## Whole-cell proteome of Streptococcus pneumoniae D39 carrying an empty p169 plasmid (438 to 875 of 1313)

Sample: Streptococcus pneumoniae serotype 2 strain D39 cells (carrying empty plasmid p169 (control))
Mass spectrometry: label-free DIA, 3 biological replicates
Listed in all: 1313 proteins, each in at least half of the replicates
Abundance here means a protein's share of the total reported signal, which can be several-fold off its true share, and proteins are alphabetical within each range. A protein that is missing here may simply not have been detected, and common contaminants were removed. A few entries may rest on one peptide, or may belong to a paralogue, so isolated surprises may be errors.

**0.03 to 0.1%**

| symbol | protein |
| --- | --- |
| accB | Acetyl-CoA carboxylase, biotin carboxyl carrier protein |
| argR | Arginine repressor |
| cmk | Cytidylate kinase |
| cps2A | Cps2A |
| ilvC | Ketol-acid reductoisomerase (NADP(+)) |
| ilvE | Branched-chain-amino-acid aminotransferase |
| lacB | Galactose-6-phosphate isomerase subunit LacB |
| mnmE | tRNA modification GTPase MnmE |
| murA-2 | UDP-N-acetylglucosamine 1-carboxyvinyltransferase |
| mutS | DNA mismatch repair protein MutS |
| mvaS | Hydroxymethylglutaryl-CoA synthase |
| nrdD | Anaerobic ribonucleoside-triphosphate reductase |
| pepF | Oligoendopeptidase F |
| pyrE | Orotate phosphoribosyltransferase |
| rnz | Ribonuclease Z |
| rpoD | RNA polymerase sigma factor SigA |
| secY | Protein translocase subunit SecY |
| SPD_0068 | PTS system, IID component |
| SPD_0266 | Cof family protein |
| SPD_0560 | PTS system, IIB component, putative |
| SPD_0590 | Rhodanese-like domain |
| SPD_0668 | Transcriptional regulator |
| SPD_0754 | Branched-chain amino acid aminotransferase |
| SPD_1290 | Amino acid ABC transporter, permease protein |
| SPD_1382 | Glutathione S-transferase family protein |
| SPD_1411 | Isochorismatase family protein |
| SPD_1416 | Lipid II isoglutaminyl synthase (glutamine-hydrolyzing) subunit MurT |
| SPD_1436 | Cation-transporting ATPase, E1-E2 family protein |
| SPD_1463 | ABC transporter, substrate binding lipoprotein |
| SPD_1559 | GTP-binding protein |
| SPD_1571 | Oligoendopeptidase F, putative |
| SPD_1659 | Phosphoesterase |
| srtA | Sortase |
| ssb | Single-stranded DNA-binding protein |
| thiI | Probable tRNA sulfurtransferase |
| yidC | Membrane protein insertase YidC |
| zwf | Glucose-6-phosphate 1-dehydrogenase |

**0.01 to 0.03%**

| gene | protein name |
| --- | --- |
| adcC | Zinc ABC transporter, ATP-binding protein |
| arcC | Carbamate kinase |
| aroB | 3-dehydroquinate synthase |
| aroC | Chorismate synthase |
| atpH | ATP synthase subunit delta |
| bgaA | Beta-galactosidase, putative |
| budA | Alpha-acetolactate decarboxylase |
| carA | Carbamoyl-phosphate synthase small chain |
| cbpA | Choline binding protein A |
| cbpC | Choline binding protein C |
| ccdA-2 | Cytochrome c-type biogenesis protein CcdA |
| ccrZ | Cell cycle regulator CcrZ |
| ciaH | Sensor histidine kinase CiaH |
| cinA | Putative competence-damage inducible protein |
| coaC | Phosphopantothenoylcysteine decarboxylase |
| coaD | Phosphopantetheine adenylyltransferase |
| comD | Putative sensor histidine kinase ComD |
| comE | Response regulator |
| cppA | C3-degrading proteinase |
| cps2B | Tyrosine-protein phosphatase |
| cps2E | Cps2E |
| cps2H | Cps2H |
| cps2O | dTDP-4-dehydrorhamnose reductase |
| cshA | DEAD-box ATP-dependent RNA helicase CshA |
| ctsR | Transcriptional regulator CtsR |
| cutC | Copper homeostasis protein CutC |
| dacC | Penicillin-binding protein 3/D-alanyl-D-alanine carboxypeptidase |
| dapA | 4-hydroxy-tetrahydrodipicolinate synthase |
| def-2 | Peptide deformylase |
| divIB | Cell division protein DivIB |
| dltA | D-alanine--D-alanyl carrier protein ligase |
| dnaA | Chromosomal replication initiator protein DnaA |
| dnaX | DNA polymerase III, gamma and tau subunits |
| dut | Deoxyuridine 5'-triphosphate nucleotidohydrolase |
| ecfA2 | Energy-coupling factor transporter ATP-binding protein EcfA2 |
| egtUBC | Ergothioneine transporter EgtUBC |
| estA | Tributyrin esterase |
| exp5 | PTS system, IIABC components |
| fabH | Beta-ketoacyl-[acyl-carrier-protein] synthase III |
| fhs | Formate--tetrahydrofolate ligase |
| fmt | Methionyl-tRNA formyltransferase |
| fni | Isopentenyl-diphosphate delta-isomerase |
| folA | Dihydrofolate reductase |
| folE | GTP cyclohydrolase 1 |
| folP | Dihydropteroate synthase |
| galK | Galactokinase |
| gatC | Aspartyl/glutamyl-tRNA(Asn/Gln) amidotransferase subunit C |
| glgD | Glucose-1-phosphate adenylyltransferase, GlgD subunit |
| gloA | Lactoylglutathione lyase |
| gmk | Guanylate kinase |
| guaC | GMP reductase |
| gyrA | DNA gyrase subunit A |
| hflX | GTPase HflX |
| hsdM | Type I restriction-modification system, M subunit |
| hsdR | Type I restriction-modification system, R subunit |
| hsdS | Type I restriction-modification system, S subunit |
| htpX | Protease HtpX homolog |
| iga | Immunoglobulin A1 protease |
| khpA | RNA-binding protein KhpA |
| lacA | Galactose-6-phosphate isomerase subunit LacA |
| lacG-2 | 6-phospho-beta-galactosidase |
| lgt | Phosphatidylglycerol--prolipoprotein diacylglyceryl transferase |
| licD3 | Phosphotransferase LicD3 |
| ligA | DNA ligase |
| livF | Branched-chain amino acid ABC transporter, ATP-binding protein |
| lmb | Adhesion lipoprotein |
| lspA | Lipoprotein signal peptidase |
| lytB | Endo-beta-N-acetylglucosaminidase, putative |
| macP | Penicillin-binding protein 2a activator MacP |
| malQ | 4-alpha-glucanotransferase |
| malR | Maltose operon transcriptional repressor |
| mapZ | Mid-cell-anchored protein Z |
| mecA | Adapter protein MecA |
| metE | 5-methyltetrahydropteroyltriglutamate--homocysteine methyltransferase |
| mnmG | tRNA uridine 5-carboxymethylaminomethyl modification enzyme MnmG |
| mreC | Cell shape-determining protein MreC |
| mscL | Large conductance mechanosensitive channel protein MscL |
| murE | UDP-N-acetylmuramoyl-L-alanyl-D-glutamate--L-lysine ligase |
| murF | UDP-N-acetylmuramoyl-tripeptide--D-alanyl-D-alanine ligase |
| murG | UDP-N-acetylglucosamine--N-acetylmuramyl-(pentapeptide) pyrophosphoryl-undecaprenol N-acetylglucosamine transferase |
| mutL | DNA mismatch repair protein MutL |
| mutS2 | Endonuclease MutS2 |
| mutX | Mutator mutT protein (7,8-dihydro-8-oxoguanine-triphosphatase) (8-oxo-dGTPase) |
| mvaD | Diphosphomevalonate decarboxylase |
| nadD | Probable nicotinate-nucleotide adenylyltransferase |
| nanA | Sialidase A |
| nanE-1 | Putative N-acetylmannosamine-6-phosphate 2-epimerase |
| ndk | Nucleoside diphosphate kinase |
| nrdR | Transcriptional repressor NrdR |
| nth | Endonuclease III |
| nusB | Transcription antitermination protein NusB |
| pabB | Para-aminobenzoate synthase, component I |
| parC | DNA topoisomerase 4 subunit A |
| pbp1B | Penicillin-binding protein 1B |
| pbp2a | Penicillin-binding protein 2a |
| pbpX | Penicillin-binding protein 2X |
| pcrA | DNA helicase |
| pdxT | Pyridoxal 5'-phosphate synthase subunit PdxT |
| pfl | Pyruvate formate-lyase |
| pflA | Pyruvate formate-lyase-activating enzyme |
| pgdA | Peptidoglycan GlcNAc deacetylase |
| phnA | PhnA protein |
| phtD | Pneumococcal histidine triad protein D |
| plsX | Phosphate acyltransferase |
| polC | DNA polymerase III PolC-type |
| prfB | Peptide chain release factor 2 |
| prmA | Ribosomal protein L11 methyltransferase |
| proB | Glutamate 5-kinase |
| prtA | Cell wall-associated serine protease PrtA |
| psaB | Manganese ABC transporter, ATP-binding protein |
| pulA | Pullulanase, type I |
| purH | Bifunctional purine biosynthesis protein PurH |
| pyrF | Orotidine 5'-phosphate decarboxylase |
| rbfA | Ribosome-binding factor A |
| recJ | Single-stranded-DNA-specific exonuclease RecJ |
| recN | DNA repair protein RecN |
| recR | Recombination protein RecR |
| relA | GTP pyrophosphokinase |
| rep | Protein rep |
| rimP | Ribosome maturation factor RimP |
| rluD | Pseudouridine synthase |
| rnr | Ribonuclease R |
| rocS | Regulator of chromosome segregation |
| rpe | Ribulose-phosphate 3-epimerase |
| rpiA | Ribose-5-phosphate isomerase A |
| rpmI | Large ribosomal subunit protein bL35 |
| rsfS | Ribosomal silencing factor RsfS |
| rsgA | Putative ribosome biogenesis GTPase RsgA |
| rsmG | Ribosomal RNA small subunit methyltransferase G |
| rsmH | Ribosomal RNA small subunit methyltransferase H |
| rsmI | Ribosomal RNA small subunit methyltransferase I |
| rsuA-1 | Pseudouridine synthase |
| rumA-1 | 23S rRNA (Uracil-5-)-methyltransferase RumA |
| ruvA | Holliday junction branch migration complex subunit RuvA |
| ruvB | Holliday junction branch migration complex subunit RuvB |
| scpB | Segregation and condensation protein B |
| scrK | Fructokinase |
| sdhA | L-serine dehydratase, iron-sulfur-dependent, alpha subunit |
| sepF | Cell division protein SepF |
| smc | Chromosome partition protein Smc |
| SPD_0007 | S4 domain protein |
| SPD_0030 | Carbonic anhydrase |
| SPD_0038 | DNA polymerase |
| SPD_0039 | CoA-binding domain-containing protein |
| SPD_0064 | Transcriptional regulator, GntR family protein |
| SPD_0074 | Phosphorylase, Pnp/Udp family protein, putative |
| SPD_0090 | ABC transporter, substrate-binding protein |
| SPD_0093 | Membrane protein, putative |
| SPD_0101 | Hydrolase, haloacid dehalogenase-like family protein |
| SPD_0134 | Gcp-like domain-containing protein |
| SPD_0175 | Magnesium transporter, CorA family protein |
| SPD_0179 | Lipoprotein, putative |
| SPD_0181 | Putative pre-16S rRNA nuclease |
| SPD_0189 | Acetyltransferase, GNAT family protein |
| SPD_0285 | Glycosyl hydrolase, family protein 31 |
| SPD_0341 | RNA methylase family protein UPF0020, putative |
| SPD_0369 | Cell division protein ZapA |
| SPD_0379 | Transcriptional regulator, MarR family protein |
| SPD_0411 | Amino acid ABC transporter, ATP-binding protein |
| SPD_0414 | Membrane protein, putative |
| SPD_0429 | Potassium uptake protein, Trk family protein |
| SPD_0430 | Potassium uptake protein, Trk family protein |
| SPD_0462 | Uncharacterized protein |
| SPD_0464 | ABC transporter, ATP-binding protein |
| SPD_0480 | YlxR domain-containing protein |
| SPD_0487 | DUF1858 domain-containing protein |
| SPD_0490 | Helicase |
| SPD_0496 | Cell filamentation protein Fic-related protein |
| SPD_0502 | PTS system, beta-glucosides-specific IIABC components |
| SPD_0539 | Ser/Thr protein phosphatase family protein |
| SPD_0549 | Lipoprotein, putative |
| SPD_0559 | PTS system IIA component, putative |
| SPD_0561 | PTS system, IIC component, putative |
| SPD_0576 | UPF0340 protein SPD_0576 |
| SPD_0585 | Cystathionine beta-lyase |
| SPD_0587 | Oxidoreductase, short chain dehydrogenase/reductase family protein |
| SPD_0588 | Transcriptional regulator, putative |
| SPD_0614 | ABC transporter, ATP-binding protein |
| SPD_0645 | Pyridine nucleotide-disulphide oxidoreductase |
| SPD_0648 | Cytidine and deoxycytidylate deaminase family protein |
| SPD_0651 | UPF0298 protein SPD_0651 |
| SPD_0657 | Acetoin utilization protein AcuB, putative |
| SPD_0671 | ABC transporter, ATP-binding protein |
| SPD_0693 | Oxidoreductase, aldo/keto reductase family protein |
| SPD_0699 | ASCH domain-containing protein |
| SPD_0707 | 4-methyl-5(B-hydroxyethyl)-thiazole monophosphate biosynthesis protein, putative |
| SPD_0714 | Uncharacterized protein |
| SPD_0715 | MutT/nudix family protein |
| SPD_0719 | Amino acid ABC transporter, permease protein |
| SPD_0720 | Amino acid ABC transporter, ATP-binding protein |
| SPD_0741 | Sugar ABC transporter, permease protein, putative |
| SPD_0752 | Membrane protein, putative |
| SPD_0759 | GAF domain-containing protein |
| SPD_0772 | Tagatose-6-phosphate kinase |
| SPD_0774 | SpoE family protein |
| SPD_0792 | Lipoprotein, putative |
| SPD_0802 | S1 RNA binding domain |
| SPD_0815 | Hydrolase, carbon-nitrogen family protein |
| SPD_0816 | Cof family protein |
| SPD_0838 | PhoH family protein |
| SPD_0871 | Cys-tRNA(Pro)/Cys-tRNA(Cys) deacylase |
| SPD_0875 | Hydrolase, NUDIX family protein |
| SPD_0879 | Exonuclease |
| SPD_0898 | Membrane protein, putative |
| SPD_0911 | Nucleoid-associated bacterial family protein |
| SPD_0932 | Uncharacterized protein |
| SPD_0946 | Class II Histidinyl-tRNA synthetase (HisRS)-like catalytic core domain-containing protein |
| SPD_0954 | ABC transporter substrate binding protein |
| SPD_0959 | MIP18 family-like domain-containing protein |
| SPD_0969 | CBS domain-containing protein |
| SPD_0974 | Class I glutamine amidotransferase, putative |
| SPD_0979 | Aminotransferase, class V |
| SPD_0987 | Nucleoid-associated protein SPD_0987 |
| SPD_0995 | Membrane protein, putative |
| SPD_0996 | DegV family protein |
| SPD_0998 | ABC transporter, ATP-binding protein |
| SPD_1014 | IS630-Spn1, transposase Orf1 |
| SPD_1024 | Lipoate--protein ligase |
| SPD_1033 | Uncharacterized protein |
| SPD_1037 | Histidine triad protein |
| SPD_1061 | Serine/threonine protein phosphatase |
| SPD_1072 | Serine/threonine-protein kinase MRCK beta |
| SPD_1079 | Type II restriction endonuclease, putative |
| SPD_1092 | MutT/nudix family protein |
| SPD_1102 | Cof family protein |
| SPD_1103 | Cof family protein |
| SPD_1121 | Membrane protein, putative |
| SPD_1145 | HD domain-containing protein |
| SPD_1167 | ABC transporter, ATP-binding protein |
| SPD_1169 | Oligopeptide ABC transporter, permease protein |
| SPD_1170 | Oligopeptide ABC transporter,oligopeptide-binding protein |
| SPD_1198 | Membrane protein, putative |
| SPD_1212 | Methyltransferase |
| SPD_1226 | Amino acid ABC transporter, amino acid-binding protein |
| SPD_1230 | Phosphate transport system permease protein PstA |
| SPD_1231 | Phosphate transport system permease protein |
| SPD_1239 | Acyl-ACP thioesterase, putative |
| SPD_1249 | Acetyltransferase |
| SPD_1258 | Peptidase, U32 family protein |
| SPD_1286 | TrmH family RNA methyltransferase group 3 |
| SPD_1289 | Amino acid ABC transporter, ATP-binding protein |
| SPD_1291 | ArsC family protein |
| SPD_1293 | Acetyltransferase, GNAT family protein |
| SPD_1311 | Oxidoreductase, Gfo/Idh/MocA family protein |
| SPD_1312 | ATP-dependent RNA helicase, DEAD/DEAH box family protein |
| SPD_1332 | Membrane protein, putative |
| SPD_1350 | Cystathionine gamma-synthase |
| SPD_1358 | Polysaccharide biosynthesis protein, putative |
| SPD_1360 | CsbD-like domain-containing protein |
| SPD_1365 | Methyltransferase small domain-containing protein |
| SPD_1383 | Cation-transporting ATPase, E1-E2 family protein |
| SPD_1385 | ABC transporter, ATP-binding protein |
| SPD_1388 | DegV family protein |
| SPD_1392 | Diadenylate cyclase |
| SPD_1393 | Ferredoxin--NADP reductase |
| SPD_1396 | Nucleotide-binding protein SPD_1396 |
| SPD_1408 | Methyltransferase domain-containing protein |
| SPD_1417 | Lipid II isoglutaminyl synthase (glutamine-hydrolyzing) subunit GatD |
| SPD_1423 | Phosphomethylpyrimidine kinase, putative |
| SPD_1429 | LysM domain-containing protein |
| SPD_1435 | Bcl-2 family protein |
| SPD_1437 | Acyltransferase domain protein |
| SPD_1450 | Iron-dependent transcriptional regulator |
| SPD_1466 | ABC transporter, ATP-binding protein |
| SPD_1495 | Sugar ABC transporter, sugar-binding protein |
| SPD_1520 | Nitroreductase family protein |
| SPD_1536 | 3-hydroxy-3-methylglutaryl coenzyme A reductase |
| SPD_1566 | 30S ribosomal protein S16 |
| SPD_1580 | ATPase, AAA family protein |
| SPD_1586 | Sugar-binding transcriptional regulator, LacI family protein |
| SPD_1621 | ABC transporter, ATP-binding/permease protein |
| SPD_1622 | ABC transporter, ATP-binding/permease protein |
| SPD_1630 | DpnD protein |
| SPD_1651 | Iron-compound ABC transporter, ATP-binding protein |
| SPD_1652 | Iron-compound ABC transporter, iron-compound-binding protein |
| SPD_1706 | Nucleoside triphosphate/diphosphate phosphatase |
| SPD_1712 | Oxidoreductase, short chain dehydrogenase/reductase family protein |
| SPD_1715 | DUF4651 domain-containing protein |
| SPD_1717 | Membrane protein, putative |
| SPD_1741 | Transcriptional regulator, putative |
| SPD_1742 | Acetyltransferase, GNAT family protein |
| SPD_1761 | CBS domain membrane protein |
| SPD_1771 | SpoU rRNA Methylase family protein |
| SPD_1778 | Competence-induced protein Ccs50 |
| SPD_1779 | Thiamine pyrophosphokinase |
| SPD_1788 | Hydrolase, TatD family protein |
| SPD_1794 | Cof family protein |
| SPD_1836 | MORN repeat protein |
| SPD_1837 | Phosphotyrosine protein phosphatase |
| SPD_1867 | Membrane protein, putative |
| SPD_1874 | LysM domain protein |
| SPD_1875 | Hydrolase, haloacid dehalogenase-like family protein |
| SPD_1902 | ABC transporter, ATP-binding/permease protein |
| SPD_1927 | Cation-transporting ATPase, E1-E2 family protein |
| SPD_1962 | Band 7 domain-containing protein |
| SPD_2025 | ABC transporter, substrate-binding protein, putative |
| SPD_2029 | PF06257 family protein |
| SPD_2032 | DHH subfamily 1 protein |
| SPD_2036 | Xaa-Pro dipeptidase |
| SPD_2050 | Cytoskeleton protein RodZ-like C-terminal domain-containing protein |
| strH | Beta-N-acetylhexosaminidase |
| sufS | Cysteine desulfurase |
| sulD | 7,8-dihydroneopterin aldolase |
| thiD | Phosphomethylpyrimidine kinase |
| thrB | Homoserine kinase |
| tmk | Thymidylate kinase |
| topA | DNA topoisomerase 1 |
| treC | Alpha,alpha-phosphotrehalase |
| trmB | tRNA (guanine-N(7)-)-methyltransferase |
| trmD | tRNA (guanine-N(1)-)-methyltransferase |
| trpG | Anthranilate synthase component II |
| trpS | Tryptophan--tRNA ligase |
| truB | tRNA pseudouridine synthase B |
| tsaD | tRNA N6-adenosine threonylcarbamoyltransferase |
| udk | Uridine kinase |
| ung | Uracil-DNA glycosylase |
| uppS | Isoprenyl transferase |
| uvrA | UvrABC system protein A |
| uvrB | UvrABC system protein B |
| uvrC | UvrABC system protein C |
| vex2 | ABC transporter, ATP-binding protein Vexp2 |
| vncR | DNA-binding response regulator VncR |
| vncS | Sensor histidine kinase VncS |
| xpt | Xanthine phosphoribosyltransferase |
| yabA | Replication initiation control protein YabA |
| yajC-2 | Preprotein translocase, YajC subunit |
| ybeY | Endoribonuclease YbeY |
| zmpB | Zinc metalloprotease ZmpB |

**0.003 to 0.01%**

| symbol | protein name |
| --- | --- |
| adcR | Transcriptional regulator AdcR |
| aliB | Oligopeptide ABC transporter, oligopeptide-binding protein AliB |
| brnQ | Branched-chain amino acid transport system carrier protein |
| cpoA | Glycosyl transferase CpoA |
| dltD | Undecaprenol-phosphate-poly(Glycerophosphate subunit) D-alanine transfer protein |
| dnaE | DNA-directed DNA polymerase |
| fibB | Beta-lactam resistance factor |
| folD | Bifunctional protein FolD |
| holA | DNA polymerase III, delta subunit |
| lpdA | Dihydrolipoyl dehydrogenase |
| malD | Maltodextrin ABC transporter, permease protein |
| murB | UDP-N-acetylenolpyruvoylglucosamine reductase |
| murI | Glutamate racemase |
| mutY | A/G-specific adenine glycosylase |
| nadK | NAD kinase |
| pdp | Pyrimidine-nucleoside phosphorylase |
| pheA | Prephenate dehydratase |
| phpA | Pneumococcal histidine triad protein A |
| proC | Pyrroline-5-carboxylate reductase |
| psr | Psr protein |
| regR | Sugar binding transcriptional regulator RegR |
| rnc | Ribonuclease 3 |
| rnhC | Ribonuclease HIII |
| rumA-2 | 23S rRNA (Uracil-5-)-methyltransferase RumA |
| sdhB | L-serine dehydratase, iron-sulfur-dependent, beta subunit |
| SPD_0040 | Membrane protein, putative |
| SPD_0081 | DNA-binding response regulator |
| SPD_0094 | DUF4097 domain-containing protein |
| SPD_0098 | Glycosyl transferase, group 2 family protein |
| SPD_0273 | Uncharacterized protein |
| SPD_0372 | Sodium:alanine symporter family protein |
| SPD_0435 | Membrane protein, putative |
| SPD_0440 | N-acetyltransferase domain-containing protein |
| SPD_0579 | Pneumococcal surface protein, putative |
| SPD_0687 | ABC transporter ATP-binding protein |
| SPD_0696 | MutT/nudix family protein |
| SPD_0751 | Membrane protein, putative |
| SPD_0776 | Aminotransferase, class V |
| SPD_0836 | S1 motif domain-containing protein |
| SPD_0886 | Thioredoxin family protein |
| SPD_0926 | DAGKc domain-containing protein |
| SPD_0956 | ABC transporter, ATP-binding protein |
| SPD_0961 | Glycosyl transferase, group 1 |
| SPD_1026 | Acetoin dehydrogenase complex, E2 component, dihydrolipoamide acetyltransferase, putative |
| SPD_1034 | Hydrolase, haloacid dehalogenase-like family protein |
| SPD_1165 | YutG/PgpA domain-containing protein |
| SPD_1171 | N-acetylneuraminate epimerase |
| SPD_1176 | ABC transporter, ATP-binding protein |
| SPD_1199 | Glycosyl transferase, group 2 family protein |
| SPD_1200 | Glycosyl transferase, group 1 family protein |
| SPD_1233 | NOL1/NOP2/sun family protein |
| SPD_1240 | Oxygen-independent coproporphyrinogen III oxidase, putative |
| SPD_1280 | Cof family protein |
| SPD_1331 | TPR domain protein |
| SPD_1375 | NADPH-dependent FMN reductase, putative |
| SPD_1446 | DNA-binding response regulator |
| SPD_1449 | Calcineurin-like phosphoesterase domain-containing protein |
| SPD_1518 | Transcriptional activator, Rgg/GadR/MutR family protein |
| SPD_1553 | Methyltransferase domain-containing protein |
| SPD_1556 | bis(5'-nucleosyl)-tetraphosphatase (symmetrical) |
| SPD_1595 | Uncharacterized protein |
| SPD_1636 | Alcohol dehydrogenase, zinc-containing |
| SPD_1714 | Thioredoxin family protein |
| SPD_1854 | DNA methylase adenine-specific domain-containing protein |
| SPD_1921 | 5-formyltetrahydrofolate cyclo-ligase |
| SPD_1974 | alpha-L-fucosidase |
| speE | Polyamine aminopropyltransferase |
| spx | Regulatory protein Spx |
| trpB | Tryptophan synthase beta chain |
| trpE | Anthranilate synthase component I |
| tyrA | Prephenate dehydrogenase |
| walK | Sensor histidine protein kinase/phosphatase WalK |
| xylH | 4-oxalocrotonate tautomerase |